**Anti-sigma-B factor antagonist (rsbV) in Staphylococcus aureus**

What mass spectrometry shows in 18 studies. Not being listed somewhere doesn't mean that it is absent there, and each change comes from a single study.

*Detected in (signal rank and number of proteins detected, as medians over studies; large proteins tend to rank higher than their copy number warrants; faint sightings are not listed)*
  cultured cells — #420 of 1400 (17 studies, middle half 270 to 580)

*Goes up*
  sorafenib-resistant isolate (1st) vs wild type [Staphylococcus aureus NCTC 8325 cells grown in B medium]: 1.6-fold (n=4)
  sorafenib-resistant isolate (2nd) vs wild type [Staphylococcus aureus NCTC 8325 cells grown in B medium]: 1.6-fold (n=4)
  Stk1 (pknB) disruption vs control sdrE disruption [Staphylococcus aureus USA300 JE2 transposon mutants grown overnight in Todd Hewitt broth]: 1.7-fold (n=4)

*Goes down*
  monensin-resistant mutant 2 vs susceptible parent strain [Staphylococcus aureus USA300 JE2 strains grown in Mueller-Hinton broth]: 2.2-fold (n=2)
  monensin-resistant mutant 3 vs susceptible parent strain [Staphylococcus aureus USA300 JE2 strains grown in Mueller-Hinton broth]: 1.4-fold (n=2)
  monensin-resistant mutant 4 vs susceptible parent strain [Staphylococcus aureus USA300 JE2 strains grown in Mueller-Hinton broth]: 2.6-fold (n=2)
  6 µM L15 (5 h) vs DMSO [Staphylococcus aureus USA300 Lac (JE2) cells]: 4-fold (n=4)
  growth on bovine serum vs growth on BHI [Staphylococcus aureus JE2 (MRSA) cultures grown on agar]: 1.7-fold (n=5)
  growth in milk vs growth on BHI [Staphylococcus aureus JE2 (MRSA) cultures grown on agar]: 1.9-fold (n=5)